C4B63_119g39 Putative retrotransposon hot spot (RHS) protein in Trypanosoma cruzi [A0A2V2UW94]

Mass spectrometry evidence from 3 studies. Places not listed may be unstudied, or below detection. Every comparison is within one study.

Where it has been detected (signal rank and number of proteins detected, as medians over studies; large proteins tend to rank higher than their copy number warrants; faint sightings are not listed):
cultured cells (Trypanosoma cruzi with Rattus norvegicus): rank 540 of 3100 (1 study)
trypomastigotes: rank 740 of 2300 (1 study)
cultured cells: rank 950 of 3200 (1 study)

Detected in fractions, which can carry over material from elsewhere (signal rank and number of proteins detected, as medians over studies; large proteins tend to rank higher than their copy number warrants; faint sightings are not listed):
cultured cells, soluble fraction: rank 300 of 2000 (1 study)

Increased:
Trypanosoma cruzi Sylvio X10 amastigotes purified from infected H9-C2 cardiomyocyte cultures vs Trypanosoma cruzi Sylvio X10 epimastigotes from axenic culture | amastigotes vs epimastigotes | 1.9x (n=4)
Trypanosoma cruzi Sylvio X10 cell culture-derived trypomastigotes from infected H9-C2 cardiomyocyte cultures vs Trypanosoma cruzi Sylvio X10 epimastigotes from axenic culture | cell-derived trypomastigotes vs epimastigotes | 1.3x (n=4)